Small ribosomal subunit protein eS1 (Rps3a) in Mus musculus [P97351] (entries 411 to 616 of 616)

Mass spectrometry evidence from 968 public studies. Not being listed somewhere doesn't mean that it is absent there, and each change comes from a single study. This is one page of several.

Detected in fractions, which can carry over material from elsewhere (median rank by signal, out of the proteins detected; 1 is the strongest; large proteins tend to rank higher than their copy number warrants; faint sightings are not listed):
- cytotoxic T cells, culture medium [rank 58 of 1000 (1 study)]
- cortical neuron soma, soma [rank 150 of 5800 (1 study)]
- hepatic stellate cells, membranes [rank 130 of 3900 (1 study)]
- embryonic stem cells, nucleus [rank 130 of 4200 (3 studies, 49 to 140)]
- 4T1 cells, small extracellular vesicles [rank 120 of 3300 (2 studies, 100 to 130)]
- B16-F10 cells, protein aggregates [rank 75 of 1400 (1 study)]
- embryonic fibroblasts, chromatin gradient fraction 5 [rank 49 of 570 (1 study)]
- heart, decellularized extracellular matrix [rank 110 of 2600 (1 study)]
- T-cell blasts, exosomes [rank 120 of 3100 (1 study)]
- pancreas, soluble fraction [rank 130 of 4000 (1 study)]
- GT1-7 cells, light organelle pellet [rank 130 of 3500 (1 study)]
- brain, nucleus [rank 120 of 3100 (1 study)]
- leptotene/zygotene spermatocytes, chromatin [rank 90 of 1700 (1 study)]
- RAW264.7 cells, exosomes [rank 66 of 790 (1 study)]
- brain endothelial cells, extracellular vesicles [rank 170 of 4900 (1 study)]
- Neuro-2a cells, soluble fraction [rank 85 of 1300 (1 study)]
- liver, post-nuclear supernatant [rank 150 of 3800 (1 study)]
- embryonic fibroblasts, membranes [rank 150 of 3700 (1 study)]
- bronchoalveolar lavage fluid, extracellular vesicles [rank 48 of 330 (1 study)]
- lens, membranes [rank 48 of 330 (1 study)]
- liver, nucleus [rank 140 of 2800 (1 study)]
- MIN6 cells, extracellular vesicles [rank 89 of 1100 (1 study)]
- brain, extracellular vesicles [rank 130 of 2300 (2 studies, 52 to 210)]
- embryonic fibroblasts, chromatin gradient fraction 4 [rank 120 of 1900 (1 study)]
- kidney, nuclear extract [rank 240 of 7200 (1 study)]
- liver, pericentric heterochromatin [rank 140 of 2100 (1 study)]
- C2C12 myotubes, culture medium [rank 100 of 1200 (1 study)]
- brown adipocytes, mitochondria [rank 170 of 3200 (1 study)]
- iKras PDAC cells, OOPS organic phase [rank 160 of 2600 (1 study)]
- spinal cord, insoluble fraction [rank 190 of 3800 (1 study)]
- epiblast stem cells, chromatin [rank 200 of 4000 (1 study)]
- bone marrow c-Kit+ cells, culture medium [rank 100 of 1000 (1 study)]
- liver, membranes [rank 190 of 3500 (1 study)]
- splenic dendritic cells, intracellular compartment [rank 130 of 1500 (1 study)]
- Engelbreth-Holm-Swarm sarcoma, extracellular matrix [rank 140 of 1600 (1 study)]
- iKras PDAC cells, RNA-bound proteins (OOPS interface) [rank 160 of 2200 (1 study)]
- AML12 cells, extracellular vesicles [rank 53 of 240 (1 study)]
- liver, mitochondria [rank 160 of 2200 (3 studies, 150 to 210)]
- bone marrow, membranes [rank 320 of 8500 (1 study)]
- embryonic stem cells, acid-extracted histones [rank 120 of 1200 (1 study)]
- embryonic fibroblasts, cytoplasm [rank 160 of 2000 (1 study)]
- embryonic stem cells, chromatin [rank 210 of 3400 (6 studies, 71 to 530)]
- brain endothelial cells, culture medium [rank 160 of 2000 (1 study)]
- cytotoxic T cells, extracellular vesicles [rank 150 of 1500 (1 study)]
- 4T1 cells, extracellular vesicles [rank 130 of 1100 (1 study)]
- RAW264.7 cells, extracellular vesicles [rank 120 of 930 (1 study)]
- brown adipose tissue, mitochondria [rank 260 of 4300 (1 study)]
- lung, nuclear extract [rank 340 of 7400 (1 study)]
- adipocytes, extracellular vesicles [rank 160 of 1800 (1 study)]
- pancreas, extracellular matrix [rank 57 of 200 (1 study)]
- liver, cytoplasm [rank 340 of 6600 (1 study)]
- GT1-7 cells, mitochondria [rank 240 of 3400 (1 study)]
- primary hepatocytes, insoluble fraction [rank 200 of 2200 (1 study)]
- cerebral cortex, cytosol [rank 380 of 8200 (1 study)]
- dermal microvascular endothelial cells, extracellular vesicles [rank 240 of 3300 (1 study)]
- 9091 pancreatic cancer cells, culture medium [rank 230 of 2700 (1 study)]
- blood plasma, extracellular vesicles [rank 170 of 1500 (1 study)]
- 4T1 cells, big extracellular vesicles [rank 110 of 620 (1 study)]
- hepatocytes, culture medium [rank 160 of 1400 (1 study)]
- MC38 cells, culture medium [rank 190 of 1800 (1 study)]
- inferior colliculus, synaptosome-enriched P2 fraction [rank 320 of 4700 (1 study)]
- bone marrow-derived macrophages, culture medium [rank 160 of 1200 (1 study)]
- RAW264.7 cells, phagosomes [rank 250 of 2800 (1 study)]
- skeletal muscle, insoluble fraction [rank 200 of 1800 (1 study)]
- primary hepatocytes, culture medium [rank 260 of 2900 (1 study)]
- SCLC cells, extracellular vesicles [rank 240 of 2300 (1 study)]
- spleen, integral membranes [rank 260 of 2200 (1 study)]
- bone marrow neutrophils, neutrophil extracellular traps [rank 380 of 4600 (1 study)]
- T-cell blasts, T-cell immunological synaptosomes [rank 320 of 3300 (1 study)]
- embryonic stem cells, nuclear extract [rank 320 of 3200 (2 studies, 250 to 380)]
- 8661 pancreatic cancer cells, culture medium [rank 290 of 2600 (1 study)]
- pancreas, extracellular matrix-enriched fraction [rank 200 of 1200 (1 study)]
- gastrocnemius muscle, soluble fraction [rank 400 of 4300 (1 study)]
- pachytene/diplotene/diakinesis spermatocytes, chromatin [rank 280 of 2000 (1 study)]
- tail tendon, soluble fraction [rank 310 of 2600 (1 study)]
- primary myoblasts, cytoplasm [rank 380 of 3800 (1 study)]
- hippocampus, cytosol [rank 550 of 7800 (1 study)]
- intestinal organoids, mitochondria [rank 320 of 2700 (1 study)]
- retina, membranes [rank 320 of 2600 (2 studies, 300 to 350)]
- hippocampus, autophagic vesicles [rank 270 of 1800 (1 study)]
- early differentiated embryonic stem cells, chromatin [rank 440 of 4200 (1 study)]
- kidney, extracted fraction [rank 320 of 2300 (1 study)]
- E0771 LM2 cells, plasma membrane [rank 400 of 3300 (1 study)]
- Neuro-2a cells, insoluble fraction [rank 200 of 800 (1 study)]
- gonadal white adipocytes, culture medium [rank 590 of 6900 (1 study)]
- skeletal muscle, soluble fraction [rank 400 of 3100 (1 study)]
- K7M2 cells, extracellular vesicles [rank 190 of 700 (1 study)]
- cortical cultures, culture medium [rank 370 of 2500 (1 study)]
- liver, extracellular matrix [rank 400 of 2800 (1 study)]
- bone marrow neutrophils, neutrophil extracellular traps (Mus musculus with SFTS virus) [rank 500 of 4200 (1 study)]
- heart, membranes [rank 480 of 3800 (2 studies, 420 to 560)]
- forebrain excitatory neurons, nucleus [rank 370 of 2100 (1 study)]
- placenta, extracellular vesicles [rank 280 of 1200 (1 study)]
- astrocytes, culture medium [rank 470 of 3400 (1 study)]
- tail tendon, high salt/SDS extract [rank 270 of 1100 (1 study)]
- 3T3-J2 fibroblasts, culture medium [rank 270 of 1100 (1 study)]
- heart, mitochondria [rank 350 of 1700 (3 studies, 340 to 580)]
- splenic dendritic cells, plasma membrane [rank 320 of 1400 (1 study)]
- dental epithelium, nucleus [rank 390 of 2000 (1 study)]
- cortical cultures, culture medium (Mus musculus with Human alphaherpesvirus 1) [rank 440 of 2600 (1 study)]
- cultured cancer cell lines, extracellular vesicles [rank 330 of 1400 (1 study)]
- lung, extracellular vesicles [rank 460 of 2600 (1 study)]
- B16-F10 cells, extracellular vesicles [rank 340 of 1400 (2 studies, 300 to 380)]
- hippocampus, soluble fraction [rank 340 of 1500 (1 study)]
- skeletal muscle, myofibrillar fraction [rank 320 of 1100 (1 study)]
- B16-F1 cells, extracellular vesicles [rank 380 of 1500 (1 study)]
- cerebellum, synaptic membranes [rank 600 of 3000 (1 study)]
- brain, synaptic vesicles [rank 610 of 3100 (1 study)]
- hippocampus, synaptosomes [rank 680 of 3900 (4 studies, 320 to 1300)]
- lung, soluble fraction [rank 500 of 1900 (1 study)]
- lung, insoluble fraction [rank 540 of 2000 (1 study)]
- hippocampus, P2 membrane fraction [rank 660 of 2900 (1 study)]
- brain, mitochondria [rank 600 of 2400 (1 study)]
- hippocampus, synaptic membranes [rank 670 of 2900 (1 study)]
- prefrontal cortex, synaptic membranes [rank 740 of 3100 (1 study)]
- cerebral cortex, synaptosomes [rank 1100 of 6400 (2 studies, 870 to 1400)]
- brain, synaptoneurosomes [rank 950 of 4300 (1 study)]
- cerebral cortex, synaptoneurosomes [rank 1400 of 8600 (1 study)]
- striatum, synaptosomes [rank 1300 of 7800 (1 study)]
- brain, membranes [rank 960 of 3900 (3 studies, 760 to 960)]

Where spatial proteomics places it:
- ribosome [kidney, liver, tibialis anterior muscle]

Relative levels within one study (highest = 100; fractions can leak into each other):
- blastocyst 100, morula 41, germinal vesicle oocytes 17, metaphase II oocytes 17, down to 2-cell embryo 7
- liver 100, kidney 46, brain 27
- intestinal crypt (Paneth cell-enriched) 100, intestinal villus 19, intestinal smooth muscle 11
- thymus 100, spleen 83, lung 24, kidney 5
- blastocyst 100, morula 60, 8-cell embryo 38, MII oocytes 28, down to late 2-cell embryo 19
- liver 100, kidney 56, brain 36
- spleen 100, bone marrow 99, liver 85, stomach 80, down to brain 28
- paw skin 100, dorsal root ganglion 92, dorsal spinal cord 31, sciatic nerve 25
- fractions of neural stem cells: cytosol 100, whole 56, nucleus 22
- retina 100, cone photoreceptors 57, rod photoreceptors 28
- fractions of 4T1 cells: 2800 g pellet 100, small extracellular vesicles 59, large extracellular vesicles 53, blebbisomes 10, down to motile vesicles 1

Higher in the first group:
- 8-cell embryo vs 4-cell embryo, in mouse oocytes and preimplantation embryos: 2× (n=3)
- LPS + IL-4 stimulation vs naive, in primary B cells from mouse lymph nodes, activated in culture: 2.1× (n=3)
- activated vs naive, in primary B cells from mouse lymph nodes: 1.8× (n=3)
- LPS and IL-4 (24 h) vs naive, in CD19+ B cells sorted from lymph nodes of adult C57BL/6 mice: 2× (n=3)
- anti-CD40 + IL-4 (40 h) vs naive, in B cells purified from lymph nodes of adult C57BL/6 mice: 1.9× (n=3)
- anti-IgM (40 h) vs naive, in B cells purified from lymph nodes of adult C57BL/6 mice: 2.3× (n=3)
- anti-IgM + anti-CD40 (40 h) vs naive, in B cells purified from lymph nodes of adult C57BL/6 mice: 2.4× (n=3)
- anti-IgM + anti-CD40 + IL-4 (40 h) vs naive, in B cells purified from lymph nodes of adult C57BL/6 mice: 2.4× (n=3)
- anti-IgM + IL-4 (40 h) vs naive, in B cells purified from lymph nodes of adult C57BL/6 mice: 2.1× (n=3)
- blastocyst vs full-grown oocyte, in blastocysts from C57BL/6J female x PWK/PhJ male mice, cultured in vitro from 8-cell embryos vs full-grown oocytes of C57BL/6J female mice: 4.4× (n=2)
- Candida albicans infection (5 days) vs PBS injection, in flow-sorted bone marrow neutrophils of adult mice: 1.8× (n=3)
- 24 h anti-CD3/CD28 activation vs resting, wild type, in naive CD4 T cells sorted from lymph nodes of mice: 1.8× (n=3)
- CD3/CD28 stimulation for 48 h vs not stimulated, Foxk1 knockout, in CD8+ T cells from wild-type mice: 1.9× (n=4)
- neonatal vs normal-hearing adult, in cochleae of male BALB/c mice vs cochleae of adult male BALB/c mice: 3.8× (n=3)
- lysolecithin lesion at 7 dpi vs no injection, in corpus callosum of mice: 1.9× (n=4)
- RAPIDASH eluate vs sucrose cushion pellet, in ribosome-associated proteins enriched by RAPIDASH from mouse E14 embryonic stem cells vs ribosome-containing sucrose cushion pellet from mouse E14 embryonic stem cells: 1.3× (n=3)
- medium from Atg7 knockout adipocytes vs medium from wild type adipocytes, both on high-fat diet, in medium conditioned for 24 h by gonadal white adipose tissue adipocytes from high-fat-diet-fed mice: 1.7× (n=4)
- heterozygous Chchd10 mutant knock-in vs wild type, in heart tissue of mice: 1.4× (n=4)
- wild-type Citrobacter rodentium infection vs uninfected, in intestinal epithelial cells isolated from the colon of mice: 1.4× (n=2)
- IgE and IL-33 vs untreated, in cultured primary mouse mast cells: 1.6× (n=4)
- IL-4 and IL-33 vs untreated, in cultured primary mouse mast cells: 1.6× (n=4)
- IgE, IL-4 and IL-33 vs untreated, in cultured primary mouse mast cells: 1.6× (n=4)
- 4F mini-oocytes (day 21) vs in vivo fully grown oocytes, in oocyte-like cells (mini-oocytes) induced in culture from mouse embryonic stem cells vs fully grown oocytes collected from ovaries of mice: 4.8× (n=3)
- 8F mini-oocytes (day 21) vs in vivo fully grown oocytes, in oocyte-like cells (mini-oocytes) induced in culture from mouse embryonic stem cells vs fully grown oocytes collected from ovaries of mice: 3.5× (n=3)
- morula vs 8-cell embryo, in mouse oocytes and pre-implantation embryos, zona pellucida removed: 3.5× (n=2)
- morula vs 8-cell embryo, in mouse oocytes and preimplantation embryos: 1.5× (n=3)
- 24 h activation with anti-CD3/CD28 vs resting, young mice, in naive CD4+ T cells purified from spleens of mice: 2.2× (n=3)
- repeated LPS stimulation (LPS-tolerant) vs untreated, in serum-free culture medium (secretome) of mouse RAW264.7 macrophages: 4.3× (n=4)
- repeated LPS stimulation (LPS-tolerant) vs single LPS stimulation, in serum-free culture medium (secretome) of mouse RAW264.7 macrophages: 3.6× (n=4)
- hypergravity (3 g) vs normal gravity (1 g), in soleus muscle of adult male C57BL/6J mice: 1.6× (n=5)
- glutamatergic neuron-specific Fbxo7 knockout vs wild type, in synaptic membrane fraction from striatum of mice: 1.5× (n=3)
- corneal abrasion (18 h) vs basal, in Pax6+/+ mice, in tears of adult female mice: 1.6× (n=5)

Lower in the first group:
- low-quality vs standard-quality feeder layer, medium at 16 h, in conditioned medium of lethally irradiated mouse 3T3-J2 fibroblast feeder cells: 1.5× (n=3)
- trametinib plus nintedanib (3 days) vs untreated, in secreted proteins in concentrated culture supernatant of mouse 9091 pancreatic cancer cells: 1.9× (n=3)
- trametinib plus nintedanib (7 days) vs untreated, in secreted proteins in concentrated culture supernatant of mouse 9091 pancreatic cancer cells: 2× (n=3)
- M1 polarisation vs M0, wild-type macrophages, in conditioned medium (secretome) of cultured wild-type mouse bone marrow-derived macrophages: 5× (n=4)
- M1 polarisation vs M0, c-Rel knockout macrophages, in conditioned medium (secretome) of cultured c-Rel knockout mouse bone marrow-derived macrophages: 1.6× (n=4)
- 4 weeks vs 1 week of age, in brain of C57BL/6J mice: 1.9× (n=9)
- 3 months vs 1 month old, wild type, in crude synaptic vesicle fraction from brains of mice: 1.5× (n=3)
- ZNG1 mutant vs wild type, both with Beng50, in cultured mouse cells with mutant ZNG1 vs cultured mouse cells with wild-type ZNG1: 1.6× (n=4)
- 2i + LIF medium vs serum + LIF medium, in chromatin purified by SPACE from 46C mouse embryonic stem cells: 1.7× (n=2)
- day 4 neutrophils vs day 0 progenitors, control cells, in neutrophils differentiated from mouse Hoxb8 cells for 4 days vs mouse Hoxb8 cell-derived progenitors, before differentiation: 2.7× (n=3)
- high-fat diet-induced obesity vs chow-fed control, in inguinal white adipose tissue of adult male C57BL/6J mice: 2.1× (n=5)
- lorlatinib vs DMSO, in mouse lung tumor-derived cells expressing Eml4-Alk variant 3: 1.6× (n=4)
- day 21 vs day 7 of osteogenic differentiation, in matrix vesicles isolated from extracellular matrix of MC3T3-E1 mouse osteoblast cultures: 2.3× (n=3)

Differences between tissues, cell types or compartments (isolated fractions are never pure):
- MoVes vs small EVs, in extracellular vesicles from mouse 4T1 breast cancer cells: 37× lower (n=3)
- MoVes vs large EVs, in extracellular vesicles from mouse 4T1 breast cancer cells: 43× lower (n=3)
- brain capillary fraction vs whole brain lysate, in Mus musculus: 1.8× higher (n=4)
- isolated brain endothelial cells vs full brain tissue, in Mus musculus: 1.6× higher (n=4)
- GFP-positive interneurons vs GFP-negative cells, both sham, in Mus musculus: 1.5× lower (n=6)
- dorsal spinal cord vs dorsal root ganglia, in Mus musculus: 2.9× lower (n=6)
- crypt region (Paneth cell-enriched) vs villi, in laser-capture microdissected regions of mouse small intestine: 5.1× higher (n=3)
- crypt region (Paneth cell-enriched) vs smooth muscle, in laser-capture microdissected regions of mouse small intestine: 9.6× higher (n=3)
- kidney vs brain, in Mus musculus: 1.7× higher (n=2)
- kidney vs brain, in Mus musculus: 1.5× higher (n=2)
- kidney vs liver, ZT4, in Mus musculus nuclear extract: 1.7× lower (n=3)
- kidney vs liver, ZT7, in Mus musculus nuclear extract: 2.5× lower (n=3)
- kidney vs liver, ZT10, in Mus musculus nuclear extract: 2.3× lower (n=3)
- liver vs kidney, in Mus musculus: 1.5× higher (n=4)
- liver vs brain, in Mus musculus: 3.8× higher (n=2)
- liver vs brain, in Mus musculus: 2.7× higher (n=2)
- lung vs kidney, in Mus musculus: 4.2× higher (n=3)
- lung vs liver, in Mus musculus membranes: 1.8× lower (n=3)
- lung vs liver, ZT7, in Mus musculus nuclear extract: 4.4× lower (n=3)
- lung vs liver, ZT10, in Mus musculus nuclear extract: 2.9× lower (n=3)
- nucleus vs whole cell input, in mouse neural stem cells: 2.5× lower (n=4)
- nucleus vs cytosol, in mouse neural stem cells: 4.6× lower (n=4)
- outer nuclear layer vs photoreceptor segments, in control mice, in Mus musculus: 12× lower (n=6)
- right atrium vs right ventricle, in heart tissue of mice: 1.5× lower (n=3)
- TIS vs parental cell lysate, in Mus musculus T-cell blasts: 3.1× lower (n=3)

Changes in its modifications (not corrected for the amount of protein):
- S238 phosphorylation (P97351): insulin (100 nM, 10 min) vs no insulin, in control cells, in mouse 3T3-L1 adipocytes differentiated in culture: 2.1× lower (n=6)
- S263 phosphorylation (P97351): day 3 vs day 1 after plating, Erk1 R84H, in mouse NIH3T3 cell clones stably expressing human Erk1: 1.8× higher (n=3)
- S263 phosphorylation (P97351): BVD-523 vs no inhibitor, Erk1 R84S, day 3, in mouse NIH3T3 cell clones stably expressing human Erk1: 2.2× higher (n=3)
- Y205 phosphotyrosine (P97351): Fgfr2 lacking exon 18 vs full-length Fgfr2, in mouse NMuMG mammary epithelial cells stably expressing the indicated construct: 1.5× higher (n=3)